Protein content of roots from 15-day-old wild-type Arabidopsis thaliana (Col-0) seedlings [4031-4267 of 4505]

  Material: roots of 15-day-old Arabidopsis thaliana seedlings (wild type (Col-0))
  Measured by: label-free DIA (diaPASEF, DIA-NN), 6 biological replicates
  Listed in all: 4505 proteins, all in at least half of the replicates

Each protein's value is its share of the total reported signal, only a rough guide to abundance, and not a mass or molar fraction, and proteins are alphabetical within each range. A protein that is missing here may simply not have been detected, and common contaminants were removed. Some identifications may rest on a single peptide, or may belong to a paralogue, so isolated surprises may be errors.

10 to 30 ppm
  ABCB11 (ABC transporter B family member 11) [Q9FWX7]
  ABCB22 (ABC transporter B family member 22) [Q9LSJ2]
  ABCC8 (ABC transporter C family member 8) [Q8LGU1]
  ABCI10 (ABC transporter I family member 10) [Q8H1R4]
  AHL (3',5'-bisphosphate nucleotidase AHL) [Q38945]
  ALA5 (Probable phospholipid-transporting ATPase 5) [Q9SGG3]
  ALDH3I1 (Aldehyde dehydrogenase family 3 member I1, chloroplastic) [Q8W033]
  ALMT9 (Aluminum-activated malate transporter 9) [Q9LS46]
  APR3 (5'-adenylylsulfate reductase 3, chloroplastic) [P92980]
  APS3 (ATP-sulfurylase 3, chloroplastic) [O23324]
  At1g03680 (Thioredoxin M1, chloroplastic) [O48737]
  At1g06690 (Uncharacterized oxidoreductase At1g06690, chloroplastic) [Q94A68]
  At1g32220 (Uncharacterized protein At1g32220, chloroplastic) [Q9FVR6]
  At1g56220 (Dormancy-associated protein homolog 3) [Q8LD26]
  At1g78140 (Uncharacterized methyltransferase At1g78140, chloroplastic) [Q8LBV4]
  At2g01630 (Glucan endo-1,3-beta-glucosidase 3) [Q9ZU91]
  At3g06410 (Zinc finger CCCH domain-containing protein 34) [Q9SQU4]
  At3g17420 (Probable receptor-like protein kinase At3g17420) [Q9LRP3]
  At3g17430 (Probable sugar phosphate/phosphate translocator At3g17430) [Q9LRP2]
  At3g58530 (F-box protein At3g58530) [Q8LB33]
  At4g18465 (Probable pre-mRNA-splicing factor ATP-dependent RNA helicase DEAH9) [F4JRJ6]
  At4g20460 (Probable UDP-arabinose 4-epimerase 3) [Q9SUN3]
  At4g21770 (RNA pseudouridine synthase 6, chloroplastic) [Q9SVS0]
  At4g24290 (MACPF domain-containing protein At4g24290) [Q9STW5]
  At4g27595 (WEB family protein At4g27595, chloroplastic) [F4JJP1]
  At4g34730 (Probable ribosome-binding factor A, chloroplastic) [O65693]
  At4g36390 (CDK5RAP1-like protein) [Q8H0V1]
  At5g03900 (Uncharacterized protein At5g03900, chloroplastic) [Q8GW20]
  At5g05200 (Uncharacterized aarF domain-containing protein kinase At5g05200, chloroplastic) [Q9ASX5]
  At5g10740 (Probable protein phosphatase 2C 69) [Q8LAY8]
  At5g28460 (Pentatricopeptide repeat-containing protein At5g28460) [Q9LKU8]
  At5g47190 (Large ribosomal subunit protein bL19cy) [Q8RXX5]
  At5g50100 (Uncharacterized protein At5g50100, chloroplastic) [Q8W485]
  ATHX (Thioredoxin X, chloroplastic) [Q8LD49]
  ATPD (ATP synthase subunit delta, chloroplastic) [Q9SSS9]
  AUG4 (AUGMIN subunit 4) [Q8GYM3]
  B'THETA (Serine/threonine protein phosphatase 2A 57 kDa regulatory subunit B' theta isoform) [Q8LF36]
  BGAL2 (Beta-galactosidase 2) [Q9LFA6]
  BOLA4 (Protein BOLA4, chloroplastic/mitochondrial) [Q9LF68]
  BON1 (Protein BONZAI 1) [Q941L3]
  CER2 (Protein ECERIFERUM 2) [Q39048]
  CERK1 (Chitin elicitor receptor kinase 1) [A8R7E6]
  CHLD (Magnesium-chelatase subunit ChlD, chloroplastic) [Q9SJE1]
  CHMP1A (ESCRT-related protein CHMP1A) [Q8LE58]
  CID7 (Polyadenylate-binding protein-interacting protein 7) [O64843]
  CKL1 (Casein kinase 1-like protein 1) [P42158]
  CLPX3 (CLP protease regulatory subunit CLPX3, mitochondrial) [Q66GN9]
  CpNIFS3 (Probable L-cysteine desulfhydrase, chloroplastic) [Q3E6S9]
  CPRD49 (GDSL esterase/lipase CPRD49) [Q9SRM5]
  CRD1 (Magnesium-protoporphyrin IX monomethyl ester [oxidative] cyclase, chloroplastic) [Q9M591]
  CRK17 (Cysteine-rich receptor-like protein kinase 17) [Q8L710]
  CRK5 (CDPK-related kinase 5) [Q9SCS2]
  CSLD2 (Cellulose synthase-like protein D2) [Q9LFL0]
  CYP710A2 (Cytochrome P450 710A2) [O64698]
  CYP75B1 (Flavonoid 3'-monooxygenase) [Q9SD85]
  CYP82C2 (Xanthotoxin 5-hydroxylase CYP82C2) [O49394]
  D2HGDH (D-2-hydroxyglutarate dehydrogenase, mitochondrial) [O23240]
  DBR1 (Lariat debranching enzyme) [Q94K01]
  DSP4 (Phosphoglucan phosphatase DSP4, chloroplastic) [Q9FEB5]
  DSPTP1B (Dual specificity protein phosphatase 1B) [Q9M8K7]
  DVR (Divinyl chlorophyllide a 8-vinyl-reductase, chloroplastic) [Q1H537]
  DXS (1-deoxy-D-xylulose-5-phosphate synthase, chloroplastic) [Q38854]
  ELP4 (Elongator complex protein 4) [Q9C778]
  EML1 (Protein EMSY-LIKE 1) [Q9C7C4]
  EYA (Protein phosphatase EYA) [O82162]
  FBP1 (Folate-binding protein 1) [Q94BQ5]
  FHY1 (Flavin mononucleotide hydrolase 1, chloroplatic) [Q84VZ1]
  FTSHI4 (Probable inactive ATP-dependent zinc metalloprotease FTSHI 4, chloroplastic) [F4KF14]
  FTSHI5 (Probable inactive ATP-dependent zinc metalloprotease FTSHI 5, chloroplastic) [F4J3N2]
  FTSZ2-2 (Cell division protein FtsZ homolog 2-2, chloroplastic) [Q9LXJ0]
  FUT7 (Probable fucosyltransferase 7) [Q9XI81]
  FZL (Probable transmembrane GTPase FZO-like, chloroplastic) [Q1KPV0]
  GBF1 (G-box-binding factor 1) [P42774]
  GC2 (Golgin candidate 2) [B0F9L7]
  GCP2 (Gamma-tubulin complex component 2) [Q9C5H9]
  GRP23 (Pentatricopeptide repeat-containing protein At1g10270) [Q9SY69]
  GRXC5 (Glutaredoxin-C5, chloroplastic) [Q8GWS0]
  GSTU16 (Glutathione S-transferase U16) [Q9XIF8]
  GTL1 (Trihelix transcription factor GTL1) [Q9C882]
  HDA6 (Histone deacetylase 6) [Q9FML2]
  HIR2 (Hypersensitive-induced response protein 2) [Q9CAR7]
  HSCB (Iron-sulfur cluster co-chaperone protein HscB homolog) [Q8L7K4]
  IMPL1 (Phosphatase IMPL1, chloroplastic) [Q94F00]
  IQD12 (Protein IQ-DOMAIN 12) [A0A1P8BH03]
  JAL4 (Jacalin-related lectin 4) [Q9LQ31]
  JAL5 (Jacalin-related lectin 5) [Q9ZU23]
  KIN12F (Kinesin-like protein KIN-12F) [F4JDI6]
  KPHMT2 (3-methyl-2-oxobutanoate hydroxymethyltransferase 2, mitochondrial) [Q9M315]
  KTI12 (Protein KTI12 homolog) [Q9LMH0]
  LARP6A (La-related protein 6A) [Q94A38]
  LAX3 (Auxin transporter-like protein 3) [Q9CA25]
  LSF2 (Phosphoglucan phosphatase LSF2, chloroplastic) [Q9SRK5]
  LSMT-L ([Fructose-bisphosphate aldolase]-lysine N-methyltransferase, chloroplastic) [Q9XI84]
  MAPDA (N6-mAMP deaminase) [Q8LPL7]
  MCM3 (DNA replication licensing factor MCM3) [Q9FL33]
  MED14 (Mediator of RNA polymerase II transcription subunit 14) [Q9SR02]
  MFT (Protein MOTHER of FT and TFL1) [Q9XFK7]
  MitHPPK/DHPS (Folate synthesis bifunctional protein, mitochondrial) [Q9SZV3]
  ML1 (Protein MEI2-like 1) [Q8W4I9]
  MPK9 (Mitogen-activated protein kinase 9) [Q9LV37]
  MSRB1 (Peptide methionine sulfoxide reductase B1, chloroplastic) [Q9C8M2]
  NDC1 (Alternative NAD(P)H-ubiquinone oxidoreductase C1, chloroplastic/mitochondrial) [Q8GXR9]
  NOB1 (RNA-binding NOB1-like protein) [Q9FLL1]
  NPSN11 (Novel plant SNARE 11) [Q944A9]
  NSRA (Nuclear speckle RNA-binding protein A) [A1A6K6]
  NUDT20 (Nudix hydrolase 20, chloroplastic) [Q8VXZ0]
  P4H11 (Probable prolyl 4-hydroxylase 11) [Q9SZT0]
  PAP15 (Purple acid phosphatase 15) [Q9SFU3]
  PAT10 (Protein S-acyltransferase 10) [Q7XA86]
  PATL5 (Patellin-5) [Q9M0R2]
  PATL6 (Patellin-6) [Q9SCU1]
  PDIL1-5 (Protein disulfide isomerase-like 1-5) [A3KPF5]
  PDLP3 (Plasmodesmata-located protein 3) [O22784]
  PEX19-2 (Peroxisome biogenesis protein 19-2) [Q94EI3]
  PEX7 (Peroxisome biogenesis protein 7) [Q9XF57]
  PIN3 (Auxin efflux carrier component 3) [Q9S7Z8]
  PIRL5 (Plant intracellular Ras-group-related LRR protein 5) [Q5G5E0]
  psaB (Photosystem I P700 chlorophyll a apoprotein A2) [P56767]
  psaD1 (Photosystem I reaction center subunit II-1, chloroplastic) [Q9S7H1]
  QUA2 (Probable pectin methyltransferase QUA2) [Q9C9Q8]
  RAF1.2 (Rubisco accumulation factor 1.2, chloroplastic) [Q9SR19]
  RBCS-1B (Ribulose bisphosphate carboxylase small subunit 1B, chloroplastic) [P10796]
  RBL20 (Rhomboid-like protein 20) [Q9LET3]
  RBR1 (Retinoblastoma-related protein 1) [Q9LKZ3]
  RER1 (Protein RETICULATA-RELATED 1, chloroplastic) [Q9FGP9]
  RGXT3 (UDP-D-xylose:L-fucose alpha-1,3-D-xylosyltransferase 3) [Q9FXA7]
  RH42 (DEAD-box ATP-dependent RNA helicase 42) [Q8H0U8]
  RNJ (Ribonuclease J) [Q84W56]
  RPL17 (Large ribosomal subunit protein bL17c) [Q9M385]
  RPL18 (Large ribosomal subunit protein uL18c) [Q9SX68]
  RPL21 (Large ribosomal subunit protein bL21c) [P51412]
  RPL29 (Large ribosomal subunit protein uL29c) [Q9FJP3]
  RPL31 (Large ribosomal subunit protein bL31c) [Q9FWS4]
  RPN5B (26S proteasome non-ATPase regulatory subunit 12 homolog B) [Q8VWK0]
  rpoB (DNA-directed RNA polymerase subunit beta) [P50546]
  rpoC1 (DNA-directed RNA polymerase subunit beta') [P56763]
  RPP3A (Large ribosomal subunit protein P3z) [Q9SVZ6]
  rps14 (Small ribosomal subunit protein uS14c) [P56804]
  RPS9 (Small ribosomal subunit protein uS9c) [Q9XJ27]
  RPT5B (26S proteasome regulatory subunit 6A homolog B) [O04019]
  SBH1 (Sphinganine C4-monooxygenase 1) [Q8VYI1]
  SBT3.13 (Subtilisin-like protease SBT3.13) [Q8GUK4]
  SCC3 (Sister-chromatid cohesion protein 3) [O82265]
  SDR2b (Short-chain dehydrogenase/reductase 2b) [Q9ZUH5]
  SOT5 (Cytosolic sulfotransferase 5) [Q9M1V2]
  SPR1 (Protein SPIRAL1) [Q9SJW3]
  SS3 (Starch synthase 3, chloroplastic/amyloplastic) [F4IAG2]
  SS4 (Probable starch synthase 4, chloroplastic/amyloplastic) [Q0WVX5]
  SVR3 (Putative elongation factor TypA-like SVR3, chloroplastic) [F4K410]
  TBL16 (Protein trichome birefringence-like 16) [F4K5L5]
  TGD4 (Protein TRIGALACTOSYLDIACYLGLYCEROL 4, chloroplastic) [Q9M903]
  THO1 (THO complex subunit 1) [Q93VM9]
  TTL (Uric acid degradation bifunctional protein TTL) [Q9LVM5]
  TTM3 (Triphosphate tunnel metalloenzyme 3) [Q9SIY3]
  U2AF35A (Splicing factor U2af small subunit A) [Q9S709]
  UGD1 (UDP-glucose 6-dehydrogenase 1) [Q9FZE1]
  UGT71B1 (UDP-glycosyltransferase 71B1) [Q9LSY9]
  VIR (Protein virilizer homolog) [F4J8G7]
  VTE6 (Protein VTE6, chloroplastic) [Q9SYM0]

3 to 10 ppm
  AAC3 (ADP,ATP carrier protein 3, mitochondrial) [O49447]
  ABC1K8 (Protein ACTIVITY OF BC1 COMPLEX KINASE 8, chloroplastic) [Q93Y08]
  ADC2 (Arginine decarboxylase 2) [O23141]
  AE7 (Protein AE7) [Q9C9G6]
  AFPH2 (AFP homolog 2) [Q9SV55]
  AGAL2 (Alpha-galactosidase 2) [Q8RX86]
  AKT1 (Potassium channel AKT1) [Q38998]
  ALB4 (ALBINO3-like protein 1, chloroplastic) [Q9FYL3]
  ALIS3 (ALA-interacting subunit 3) [Q9SLK2]
  ASB1 (Anthranilate synthase beta subunit 1, chloroplastic) [Q42565]
  At1g29660 (GDSL esterase/lipase At1g29660) [Q9C7N5]
  At1g32060 (Phosphoribulokinase, chloroplastic) [P25697]
  At1g47840 (Hexokinase-like 1 protein) [Q9FZG4]
  At1g60690 (Probable aldo-keto reductase 3) [O22707]
  At1g60990 (Putative transferase At1g60990, chloroplastic) [Q681Y3]
  At1g74320 (Probable choline kinase 2) [Q8L518]
  At2g19490 (DNA repair protein recA homolog 3, mitochondrial) [Q9ZUP2]
  At2g32450 (Uncharacterized TPR repeat-containing protein At2g32450) [Q8S8L9]
  At2g38610 (KH domain-containing protein At2g38610) [Q9ZVI3]
  At3g10130 (Heme-binding-like protein At3g10130, chloroplastic) [Q9SR77]
  At3g51890 (Clathrin light chain 3) [F4J5M9]
  At3g55800 (Sedoheptulose-1,7-bisphosphatase, chloroplastic) [P46283]
  At4g12980 (Cytochrome b561 and DOMON domain-containing protein At4g12980) [Q9SV71]
  At4g31860 (Probable protein phosphatase 2C 60) [Q9SZ53]
  At5g09300 (2-oxoisovalerate dehydrogenase subunit alpha 2, mitochondrial) [Q84JL2]
  At5g22580 (Stress-response A/B barrel domain-containing protein At5g22580) [Q9FK81]
  At5g64680 (Mediator-associated protein 2) [F4KF27]
  ATG6 (Beclin-1-like protein) [Q9M367]
  ATG8E (Autophagy-related protein 8e) [Q8S926]
  ATXR2 (Histone-lysine N-methyltransferase ATXR2) [Q5PP37]
  CHLH (Magnesium-chelatase subunit ChlH, chloroplastic) [Q9FNB0]
  CHLM (Magnesium protoporphyrin IX methyltransferase, chloroplastic) [Q9SW18]
  CITRX (Thioredoxin-like protein CITRX, chloroplastic) [Q9M7X9]
  CP33 (RNA-binding protein CP33, chloroplastic) [Q39061]
  CPSF30 (30-kDa cleavage and polyadenylation specificity factor 30) [A9LNK9]
  CRRSP38 (Cysteine-rich repeat secretory protein 38) [Q9LRJ9]
  CuAOalpha2/CuAOalpha3/At1g31672 (Amine oxidase [copper-containing] alpha 2, peroxisomal) [F4IAX0]
  CYP71B34 (Cytochrome P450 71B34) [Q9LIP6]
  DGK7 (Diacylglycerol kinase 7) [F4JQ95]
  ELP5 (Elongator complex protein 5) [F4IQJ2]
  EMB86 (Alanine--tRNA ligase, chloroplastic/mitochondrial) [Q9FFC7]
  ENODL2 (Early nodulin-like protein 2) [Q9T076]
  EXPA6 (Expansin-A6) [Q38865]
  FLR1 (Leucine-rich repeat protein FLOR 1) [Q9LH52]
  IRX14 (Beta-1,4-xylosyltransferase IRX14) [Q8L707]
  JMJ14 (Lysine-specific demethylase JMJ14) [Q8GUI6]
  KIN5B (Kinesin-like protein KIN-5B) [Q0WQJ7]
  LCKB2 (Sphingoid long-chain bases kinase 2, mitochondrial) [O82359]
  LIP2 (Octanoyltransferase LIP2, mitochondrial) [Q9SXP7]
  LTPG6 (Non-specific lipid transfer protein GPI-anchored 6) [F4I082]
  MCTP6 (Multiple C2 domain and transmembrane region protein 6) [Q9SKA3]
  MIF1 (Mini zinc finger protein 1) [Q9CA51]
  NAT3 (Nucleobase-ascorbate transporter 3) [Q8GZD4]
  NDX (Nodulin homeobox) [F4JI44]
  NLE1 (Notchless protein homolog) [Q9FLX9]
  NUP54 (Nuclear pore complex protein NUP54) [Q8GYF7]
  OFUT39/OFUT31 (O-fucosyltransferase 39) [Q0WUZ5]
  P4H7 (Probable prolyl 4-hydroxylase 7) [Q8L970]
  P67 (Pentatricopeptide repeat-containing protein At4g16390, chloroplastic) [Q8GWE0]
  PME51 (Probable pectinesterase/pectinesterase inhibitor 51) [Q9LXD9]
  PRMT6 (Probable protein arginine N-methyltransferase 6) [Q08A71]
  PRT6 (E3 ubiquitin-protein ligase PRT6) [F4KCC2]
  PSAF (Photosystem I reaction center subunit III, chloroplastic) [Q9SHE8]
  PSBO2 (Oxygen-evolving enhancer protein 1-2, chloroplastic) [Q9S841]
  PTB (Polypyrimidine tract-binding protein homolog 1) [Q9MAC5]
  RABA5B (Ras-related protein RABA5b) [Q9SRS5]
  RBCS-3B (Ribulose bisphosphate carboxylase small subunit 3B, chloroplastic) [P10798]
  RPL13 (Large ribosomal subunit protein uL13c) [Q9SYL9]
  RPS21C (Small ribosomal subunit protein eS21y) [Q3E902]
  RPS6 (Small ribosomal subunit protein bS6c) [Q8VY91]
  RPS8B (Small ribosomal subunit protein eS8y) [Q9FIF3]
  SBT2.2 (Subtilisin-like protease SBT2.2) [Q9SUN6]
  SSL11 (Protein STRICTOSIDINE SYNTHASE-LIKE 11) [P92976]
  TIC20-II (Protein TIC 20-II, chloroplastic) [O82251]
  TMN10 (Transmembrane 9 superfamily member 10) [Q8RWW1]
  UGT76C4 (UDP-glycosyltransferase 76C4) [Q9FI98]
  VPS37-1 (Vacuolar protein-sorting-associated protein 37 homolog 1) [Q9SCP9]
  XI-C (Myosin-9) [F4HXP9]